== Cavia porcellus CDC42BPB, Uncharacterized protein [H0V1R3] ==

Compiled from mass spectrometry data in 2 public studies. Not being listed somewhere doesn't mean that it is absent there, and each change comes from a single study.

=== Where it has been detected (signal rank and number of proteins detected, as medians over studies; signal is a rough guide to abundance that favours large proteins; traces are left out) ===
choroid: rank 550 of 6700 (1 study)
sclera: rank 780 of 6100 (1 study)
retina: rank 1000 of 6600 (1 study)

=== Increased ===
left ventricle free wall of guinea pig hearts; aortic constriction plus isoproterenol heart failure vs sham control: 1.4× (n=4)